Title: A0A131Y187, Inosine-5-monophosphate dehydrogenase in Ixodes ricinus

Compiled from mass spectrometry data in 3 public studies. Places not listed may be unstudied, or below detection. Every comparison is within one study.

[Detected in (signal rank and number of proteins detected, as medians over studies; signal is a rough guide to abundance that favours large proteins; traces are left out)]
- midgut — #59 of 430 (3 studies, 34 to 80)

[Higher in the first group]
- blood feeding vs serum feeding [midgut of Ixodes ricinus nymphs]: 4.3-fold (n=3)

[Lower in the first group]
- 3 days of feeding vs unfed [midgut of adult female Ixodes ricinus ticks]: 2.8-fold (n=3)
- 5 days of feeding vs unfed [midgut of adult female Ixodes ricinus ticks]: 2.7-fold (n=3)